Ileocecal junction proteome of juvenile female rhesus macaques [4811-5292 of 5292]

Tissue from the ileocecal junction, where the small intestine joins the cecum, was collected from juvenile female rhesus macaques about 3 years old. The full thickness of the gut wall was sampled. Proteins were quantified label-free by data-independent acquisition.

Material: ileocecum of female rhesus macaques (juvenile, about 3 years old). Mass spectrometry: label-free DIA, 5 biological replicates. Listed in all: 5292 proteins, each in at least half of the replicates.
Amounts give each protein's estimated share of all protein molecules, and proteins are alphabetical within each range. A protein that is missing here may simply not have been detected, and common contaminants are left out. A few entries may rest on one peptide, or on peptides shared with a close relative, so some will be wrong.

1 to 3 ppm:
A0A1D5Q108; A0A1D5Q2E0; A0A1D5Q2H8; A0A1D5Q343; A0A1D5Q3X8; A0A1D5Q4G3; A0A1D5Q5U3; A0A1D5Q6E6; A0A1D5Q6V5; A0A1D5Q791; A0A1D5Q7F3; A0A1D5Q7W8; A0A1D5QB24; A0A1D5QBM1; A0A1D5QBR1; A0A1D5QCL9; A0A1D5QER6; A0A1D5QEU9; A0A1D5QFA0; A0A1D5QFW4.
A0A1D5QIY5; A0A1D5QJZ0; A0A1D5QK09; A0A1D5QM43; A0A1D5QN59; A0A1D5QNH0; A0A1D5QNP1; A0A1D5QPW6; A0A1D5QS87; A0A1D5QUY2; A0A1D5QY08; A0A1D5QZ64; A0A1D5R0J5; A0A1D5R1J4; A0A1D5R2U1; A0A1D5R3J7; A0A1D5R4X3; A0A1D5R5Y0; A0A1D5R7C2; A0A1D5RA60.
A0A1D5RB05; A0A1D5RCC9; A0A1D5RCZ4; A0A1D5RED0; A0A1D5RFZ9; A0A1D5RG09; A0A1D5RGK5; A0A1D5RGN6; A0A1D5RHG6; A0A1D5RHM5; A0A1D5RJM5; A0A1D5RJP1; A0A1D5RK09; A0A1D5RKM5; A0A1D5RL41; Multidrug resistance-associated protein 4 (ABCC4); Acyl-CoA-binding domain-containing protein 5 (ACBD5); Acyl-CoA-binding domain-containing protein 6 (ACBD6); Acyl-coenzyme A oxidase (ACOX3); Acyl-CoA synthetase short-chain family member 3, mitochondrial (ACSS3).
AFG1-like ATPase (AFG1L); N(4)-(Beta-N-acetylglucosaminyl)-L-asparaginase (AGA); A-kinase anchoring protein 8 (AKAP8); AKT1 substrate 1 (AKT1S1); non-specific serine/threonine protein kinase (AKT2); Dol-P-Man:Man(5)GlcNAc(2)-PP-Dol alpha-1,3-mannosyltransferase (ALG3); Polyunsaturated fatty acid 5-lipoxygenase (ALOX5); Anaphase-promoting complex subunit 1 (ANAPC1); Ankyrin repeat domain 10 (ANKRD10); Ankyrin repeat and SAM domain-containing protein 1A (ANKS1A); Aprataxin (APTX); ARB2 cotranscriptional regulator A (ARB2A); Rho GTPase activating protein 4 (ARHGAP4); Rho guanine nucleotide exchange factor 12 (ARHGEF12); Rho guanine nucleotide exchange factor 40 (ARHGEF40); ArfGAP with SH3 domain, ankyrin repeat and PH domain 1 (ASAP1); Activating signal cointegrator 1 complex subunit 1 (ASCC1); Autophagy-related protein 9 (ATG9A); Transcriptional regulator ATRX (ATRX); ubiquitinyl hydrolase 1 (ATXN3).
Beta-1,4-galactosyltransferase (B4GALT4); Dual E2 ubiquitin-conjugating enzyme/E3 ubiquitin-protein ligase BIRC6 (BIRC6); non-specific serine/threonine protein kinase (BMP2K); Phosphoglycerate mutase (BPGM); BRCA1 associated ATM activator 1 (BRAT1); B-TFIID TATA-box binding protein associated factor 1 (BTAF1); Bystin like (BYSL); Chromosome 12 C2orf76 homolog (C12H2orf76); Chromosome 8 C8orf82 homolog (C8H8orf82); Calmodulin-regulated spectrin-associated protein 3 isoform 2 (CAMSAP3); Carnosine N-methyltransferase (CARNMT1); CASK interacting protein 2 (CASKIN2); Coiled-coil domain containing 12 (CCDC12); Coiled-coil domain containing 134 (CCDC134); CTCL tumor antigen L14-2 (CCDC186); Coiled-coil domain-containing protein 86 (CCDC86); Coiled-coil domain containing 9B (CCDC9B); CD48 antigen (CD48); SRCR domain-containing protein (CD5); Serine/threonine-protein kinase MRCK gamma (CDC42BPG).
Caudal type homeobox 2 (CDX2); Centrosomal protein of 104 kDa (CEP104); Properdin (CFP); Chromosome alignment-maintaining phosphoprotein 1 (CHAMP1); Chromodomain helicase DNA binding protein 2 (CHD2); Cytoplasmic linker associated protein 1 (CLASP1); CLIP-associating protein 1 (CLASP2); Mitochondrial disaggregase (CLPB); UMP-CMP kinase 2, mitochondrial (CMPK2); CKLF like MARVEL transmembrane domain containing 6 (CMTM6); Cordon-bleu WH2 repeat protein (COBL); Collagen type VI alpha 6 chain (COL6A6); Collagen type VIII alpha 1 chain (COL8A1); Coatomer subunit zeta (COPZ2); Coronin (CORO2B); Carbamoyl-phosphate synthase [ammonia], mitochondrial (CPS1); protein disulfide-isomerase (CRELD2); Cartilage-associated protein (CRTAP); Ketimine reductase mu-crystallin (CRYM); non-specific serine/threonine protein kinase (CSNK1G3).
RNA polymerase II subunit A C-terminal domain phosphatase (CTDP1); CTTNBP2 N-terminal like (CTTNBP2NL); Cytochrome P450 (CYP2S1); CYFIP related Rac1 interactor A (CYRIA); DAB adaptor protein 1 (DAB1); Lariat debranching enzyme (DBR1); DDB1- and CUL4-associated factor 5 (DCAF5); Probable ATP-dependent RNA helicase DDX41 (DDX41); ATP-dependent RNA helicase DDX54 (DDX54); IRF4-binding protein (DEF6); Dehydrogenase/reductase SDR family member 7B (DHRS7B); RNA helicase (DHX38); Death-inducer obliterator 1 (DIDO1); Disco-interacting protein 2 homolog C (DIP2C); DmX-like protein 1 (DMXL1); DnaJ homolog subfamily C member 1 (DNAJC1); Deoxyhypusine hydroxylase (DOHH); Docking protein 1 (DOK1); Docking protein 2 (DOK2); Dipeptidase (DPEP1).
dipeptidyl-peptidase IV (DPP8); E3 ubiquitin-protein ligase (DTX2); EEF1A lysine methyltransferase 2 (EEF1AKMT2); Spondin domain-containing protein (EGK_00063); Ig-like domain-containing protein (EGK_02589); MICAL-like protein 1 (EGK_03028); Tapasin-related protein (EGK_03272); Glucagon / GIP / secretin / VIP family domain-containing protein (EGK_04477); Cleavage and polyadenylation specificity factor subunit 3 (EGK_05038); Threonine synthase-like 2 (EGK_05544); Kinesin-like protein KIF1C (EGK_08067); RNA demethylase ALKBH5 (EGK_08266); Protein FAM31C (EGK_09993); GATA-type domain-containing protein (EGK_10361); E3 ubiquitin-protein ligase (EGK_11359); Chromosome transmission fidelity protein 18 homolog (EGK_12315); Frizzled-1 (EGK_13952); Protein LTV1 homolog (EGK_15285); Ankyrin repeat domain-containing protein 17 (EGK_15804); Lysyl oxidase homolog (EGK_16782).
GOLD domain-containing protein (EGK_18416); Nesprin-3 (EGK_18511); Armadillo repeat-containing protein 1 (EGK_18995); Protein FAM160B1 (EGK_20087); Uncharacterized protein (EGK_20396); Cohesin subunit SA (EGK_20902); Stromelysin-3 (EGK_21211); Ig-like domain-containing protein (EGK_21273); Endoglin (ENG); EGF domain-specific O-linked N-acetylglucosamine transferase (EOGT); Band 4.1-like protein 5 (EPB41L5); Erbin (ERBIN); ELKS/RAB6-interacting/CAST family member 2 (ERC2); Serine/threonine-protein kinase/endoribonuclease IRE1 (ERN1); ethanolamine kinase (ETNK1); Exostosin-like 2 (EXTL2); F6SZ50; F6V5K8; F6VAQ6; F6VDM0.
F6VE23; F6VY60; F6W422; F6W8Q9; F6Z628; F6ZV06; F7A8N0; F7B1A3; F7C5L8; F7DG34; F7ESS2; F7EXV9; F7F708; F7G345; F7GBC7; F7GHV7; F7GK25; F7H115; F7H1N6; F7H436.
F7H6P7; F7H7N1; F7HG72; F7HS50; FAST kinase domains 2 (FASTKD2); FAST kinase domains 5 (FASTKD5); F-box/LRR-repeat protein 2 (FBXL20); F-box only protein 30 (FBXO30); FYVE, RhoGEF and PH domain containing 4 (FGD4); Fibroblast growth factor (FGF2); Fragile X messenger ribonucleoprotein 1 (FMR1); Fucose-1-phosphate guanylyltransferase isoform 1 (FPGT); Ferric-chelate reductase 1 (FRRS1); UAP56-interacting factor (FYTTD1); G7MS36; G7N8I5; GRB2 associated binding protein 1 (GAB1); Polypeptide N-acetylgalactosaminyltransferase (GALNT10); GRIP and coiled-coil domain containing 2 (GCC2); GDP-D-glucose phosphorylase 1 (GDPGP1).
GTP-binding protein (GEM); DNA replication complex GINS protein PSF3 (GINS3); Guanine nucleotide-binding protein subunit gamma (GNG8); GON7 subunit of KEOPS complex (GON7); Glypican 6 (GPC6); G protein-coupled receptor 89A (GPR89A); GRAM domain containing 4 (GRAMD4); G protein-coupled receptor kinase (GRK6); Granzyme K (GZMK); H9EV60; Immunoglobulin heavy constant epsilon (H9H4Y2); E3 ubiquitin-protein ligase HACE1 (HACE1); HEAT repeat-containing protein 3 (HEATR3); HEAT repeat-containing protein 5B (HEATR5B); Hdc homolog, cell cycle regulator (HECA); Protein HIRA (HIRA); Hemicentin-2 (HMCN2); High mobility group protein 20A (HMG20A); Huntingtin interacting protein K (HYPK); Insulin-like growth factor-binding protein 6 (IGFBP6).
Interleukin-1 receptor accessory protein (IL1RAP); phosphatidylinositol-3,4-bisphosphate 4-phosphatase (INPP4B); Integrator complex subunit 11 (INTS11); Integrator complex subunit 4 (INTS4); Iron-responsive element-binding protein 2 (IREB2); Interferon regulatory factor 2-binding protein 1 (IRF2BP1); Iron-sulfur cluster assembly 1 homolog, mitochondrial (ISCA1); Interferon stimulated exonuclease 20 (ISG20); Integrin alpha-4 (ITGA4); Kinase (ITPKB); Kalirin (KALRN); ER lumen protein-retaining receptor (KDELR1); Lysine demethylase 2A (KDM2A); Sickle tail protein homolog isoform 3 (KIAA1217); KIAA2013 (KIAA2013); Kinesin-like protein KIF21A (KIF21A); Kinesin light chain (KLC2); Lipopolysaccharide-binding protein (LBP); Lipid droplet-associated hydrolase (LDAH); Lymphoid enhancer-binding factor 1 (LEF1).
Carboxylic ester hydrolase (LOC707412); Protein misato homolog 1 (LOC717842); Peptidase S1 domain-containing protein (LOC722431); L-Fucosyltransferase (LOC722582); Lysophosphatidylcholine acyltransferase 1 (LPCAT1); Lysophosphatidylcholine acyltransferase 4 (LPCAT4); Leucine rich repeats and calponin homology domain containing 1 (LRCH1); Leucine rich repeats and calponin homology domain containing 3 (LRCH3); Volume-regulated anion channel subunit LRRC8A (LRRC8A); E3 ubiquitin-protein ligase listerin (LTN1); Mono-ADP ribosylhydrolase 2 (MACROD2); MAF bZIP transcription factor F (MAFF); B protein (Mamu-B14); MHC class I antigen (Mamu-E); MHC class 1 protein (Mamu-I); Beta-mannosidase (MANBA); Mediator of DNA damage checkpoint protein 1 (MDC1); Malic enzyme (ME3); Mediator of RNA polymerase II transcription subunit 30 (MED30); Alpha-1,3-mannosyl-glycoprotein 2-beta-N-acetylglucosaminyltransferase (MGAT1).
Mitochondrial calcium uptake 2 (MICU2); Phospholipid phosphatase 2 (MIER2); Ubiquitin carboxyl-terminal hydrolase (MINDY1); Vacuolar fusion protein MON1 homolog (MON1B); DNA-3-methyladenine glycosylase (MPG); Myeloperoxidase (MPO); phosphatidylinositol-3,5-bisphosphate 3-phosphatase (MTMR1); Mitochondrial poly(A) polymerase (MTPAP); E3 ubiquitin-protein ligase MYCBP2 (MYCBP2); Mitotic spindle organizing protein 2B (MZT2B); N-alpha-acetyltransferase 20 (NAA20); Nucleus accumbens associated 1 (NACC1); NBPF member 6 (NBPF6); Condensin complex subunit 1 (NCAPD2); E3 ubiquitin-protein ligase (NEDD4); Cysteine desulfurase (NFS1); Nischarin (NISCH); NF-kappa-B inhibitor-interacting Ras-like protein 2 (NKIRAS2); Nucleolar protein 4 like (NOL4L); Nuclear receptor 2C2-associated protein (NR2C2AP).
Nuclear receptor-binding protein (NRBP1); 5'-nucleotidase (NT5C3B); ORMDL sphingolipid biosynthesis regulator 3 (ORMDL3); Proteasomal ATPase-associated factor 1 (PAAF1); Protein associated with LIN7 2, MAGUK p55 family member (PALS2); Poly [ADP-ribose] polymerase (PARP10); Parvin gamma (PARVG); PAXX non-homologous end joining factor (PAXX); Pericentriolar material 1 (PCM1); Phosducin-like protein (PDCL); Peroxisomal targeting signal 1 receptor (PEX5); Glucose 1,6-bisphosphate synthase (PGM2L1); Pyroglutamyl-peptidase I (PGPEP1); Polyhomeotic homolog 3 (PHC3); Phosphorylase b kinase regulatory subunit (PHKB); 5-phosphohydroxy-L-lysine phospho-lyase (PHYKPL); Phosphatidylinositol 4-kinase alpha (PI4KA); Piezo type mechanosensitive ion channel component 1 (PIEZO1); Phosphoinositide 3-kinase regulatory subunit 4 (PIK3R4); Phosphatidylserine decarboxylase proenzyme, mitochondrial (PISD).
Membrane-associated phosphatidylinositol transfer protein 1 isoform a (PITPNM1); Plexin domain containing 2 (PLXDC2); Nuclear inhibitor of protein phosphatase 1 (PPP1R8); SMEK homolog 1 (PPP4R3A); Protein phosphatase 6 regulatory subunit 2 (PPP6R2); Serine/threonine-protein kinase (PRKD2); Serine/threonine-protein kinase (PRKD3); Pre-mRNA processing factor 39 (PRPF39); Proteasome activator complex subunit 4 (PSME4); Proteasome assembly chaperone 3 (PSMG3); Tyrosine-protein phosphatase non-receptor type 12 (PTPN12); Receptor-type tyrosine-protein phosphatase kappa (PTPRK); protein-tyrosine-phosphatase (PTPRM); Pumilio homolog 3 (PUM3); Periodic tryptophan protein 1 homolog (PWP1); Sulfhydryl oxidase (QSOX2); Ras-related protein Rab-12 (RAB12); Ras-related protein Rab-19 (RAB19); Rab5 GDP/GTP exchange factor (RABGEF1); Ral GTPase activating protein catalytic subunit alpha 1 (RALGAPA1).
Ras association (RalGDS/AF-6) and pleckstrin homology domains 1 (RAPH1); Ras GTPase-activating protein 3 (RASA3); RAS protein activator like-3 (RASAL3); RNA-binding protein 12B (RBM12B); Putative RNA-binding protein 15B (RBM15B); REL proto-onco, NF-kB subunit (REL); Replication factor C subunit 1 (RFC1); Regulator of G protein signaling 10 (RGS10); Rhophilin-2 (RHPN2); small monomeric GTPase (RIT1); RING finger protein 113A (RNF113A); E3 ubiquitin-protein ligase RNF123 (RNF123); Ring finger protein 130 (RNF130); E3 ubiquitin-protein ligase RNF14 (RNF14); E3 ubiquitin-protein ligase RNF181 (RNF181); Ring finger protein 25 (RNF25); Oral alpha defensin 1 (ROAD-1); Receptor tyrosine kinase like orphan receptor 2 (ROR2); Ribosome production factor 2 homolog (RPF2); Ras-responsive element-binding protein 1 (RREB1).
Secernin 3 (SCRN3); Serpin B5 (SERPINB5); [histone H3]-lysine(4) N-methyltransferase (SETD1A); Solute carrier family 15 member 3 (SLC15A3); Solute carrier family 15 member 4 (SLC15A4); Amino acid transporter (SLC1A4); Mitochondrial outer membrane protein SLC25A46 (SLC25A46); Arachidonate--CoA ligase (SLC27A1); Solute carrier family 2, facilitated glucose transporter member 5 (SLC2A5); Acetyl-coenzyme A transporter 1 (SLC33A1); Solute carrier family 66 member 2 (SLC66A2); Structural maintenance of chromosomes protein 5 (SMC5); Serine/threonine-protein kinase SMG1 (SMG1); Sphingomyelin phosphodiesterase 3 (SMPD3); Synaptosomal-associated protein 29 (SNAP29); Clathrin coat assembly protein AP180 (SNAP91); O-acyltransferase (SOAT1); Son of sevenless homolog 1 (SOS1); Sosondowah ankyrin repeat domain family member C (SOWAHC); Sp1 transcription factor (SP1).
Spermatosis associated serine rich 2 (SPATS2); Spectrin alpha chain, erythrocytic 1 (SPTA1); Spectrin beta chain (SPTB); Sequestosome-1 (SQSTM1); non-specific serine/threonine protein kinase (SRPK2); Double-stranded RNA-binding protein Staufen homolog 2 (STAU2); Syntaxin-binding protein 5 (STXBP5); SURP and G-patch domain containing 2 (SUGP2); SURF1-like protein (SURF1); Synapse-associated protein 1 (SYAP1); Protein TANC1 isoform 1 (TANC1); Carabin (TBC1D10C); TBC1 domain family member 22A (TBC1D22A); TBC1 domain family member 2B (TBC1D2B); Tyrosyl-DNA phosphodiesterase 2 (TDP2); Telomeric repeat-binding factor 2 (TERF2); Transcription factor CP2 (TFCP2); Translocase of inner mitochondrial membrane 17B (TIMM17B); Complex I assembly factor TIMMDC1, mitochondrial (TIMMDC1); GDT1 family protein (TMEM165).
Torsin (TOR1A); Trafficking protein particle complex subunit 12 (TRAPPC12); exodeoxyribonuclease III (TREX1); Tripartite motif-containing protein 26 (TRIM26); E3 ubiquitin-protein ligase TRIM33 (TRIM33); tRNA (guanine(37)-N1)-methyltransferase (TRMT5); Transformation/transcription domain associated protein (TRRAP); Testis-specific Y-encoded-like protein 5 (TSPYL5); Pre-rRNA-processing protein TSR1 homolog (TSR1); Tetratricopeptide repeat protein 9C (TTC9C); Terminal uridylyl transferase 7 (TUT7); Thymidylate synthase (TYMS); Uveal autoantigen with coiled-coil domains and ankyrin repeats (UACA); Ubiquilin-4 (UBQLN4); Ufm1-specific protease 2 (UFSP2); 2-hydroxyacylsphingosine 1-beta-galactosyltransferase (UGT8); UTP14A small subunit processome component (UTP14A); U3 small nucleolar RNA-associated protein 18 homolog (UTP18); UTP4 small subunit processome component (UTP4); Vacuolar protein-sorting-associated protein 25 (VPS25).
Vacuolar protein sorting-associated protein 41 homolog (VPS41); Wings apart-like protein homolog (WAPL); WD repeat-containing protein 11 (WDR11); WD repeat-containing protein 3 (WDR3); WD repeat domain 36 (WDR36); WD repeat-containing protein 70 (WDR70); WD repeat-containing protein 81 (WDR81); non-specific serine/threonine protein kinase (WNK2); Zinc finger CCCH domain-containing protein 15 (ZC3H15); Protein zer-1 homolog (ZER1); Zinc finger protein 787 (ZNF787); Centromere/kinetochore protein zw10 homolog (ZW10).

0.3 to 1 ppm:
A0A1D5QY80; A0A1D5R901; A0A1D5REA6; 2-5A-dependent ribonuclease (A4LAA8); Ankyrin repeat domain-containing protein 27 (ANKRD27); BAG family molecular chaperone regulator 5 (BAG5); BRMS1 transcriptional repressor and anoikis regulator (BRMS1); Chromosome 1 C1orf35 homolog (C1H1orf35); Carboxypeptidase N subunit 2 (CPN2); DENN domain containing 5A (DENND5A); Diacylglycerol kinase (DGKQ); Tyrosine-protein kinase (EGK_02187); Phosphatidylinositol 4-phosphate 3-kinase C2 domain-containing subunit alpha (EGK_06456); Proteasome assembly chaperone 2 (EGK_09503); Protein FAM98C (EGK_10566); Serpin domain-containing protein (EGK_18504); F6ZNA3; F7B194; F7GLH7; F7HDP8; F7HLC7; F7HP24; Family with sequence similarity 83 member E (FAM83E).
Family with sequence similarity 8 member A1 (FAM8A1); F-box only protein 4 (FBXO4); Formin homology 2 domain containing 1 (FHOD1); Gem nuclear organelle associated protein 4 (GEMIN4); Integrin alpha-8 (ITGA8); Alpha-amylase (LOC114669773); Phospholipase A2 group IVC (LOC718510); Leucine-rich repeat-containing protein 14 (LRRC14); LY6/PLAUR domain containing 8 (LYPD8); Membrane bound O-acyltransferase domain containing 2 (MBOAT2); MTOR-associated protein MEAK7 (MEAK7); Mitochondrial dynamics protein MID49 (MIEF2); MORC family CW-type zinc finger 2 (MORC2); Nucleolar complex protein 3 homolog (NOC3L); Proenkephalin-A (PENK); Phosphorylase b kinase regulatory subunit (PHKA2); Protein inhibitor of activated STAT 1 (PIAS1); Glutamine rich 1 (QRICH1); Sorting nexin family member 21 (SNX21); Signal transducing adaptor family member 1 (STAP1); Transducin beta like 1 X-linked (TBL1X); Transmembrane protein 201 (TMEM201); Tumor necrosis factor alpha-induced protein 8-like protein 2 (TNFAIP8L2).
Palmitoyltransferase (ZDHHC13); Zinc finger E-box-binding homeobox 2 (ZEB2).

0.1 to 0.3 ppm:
Kinesin-like protein (KIF18A); Regulator of microtubule dynamics protein 2 (RMDN2).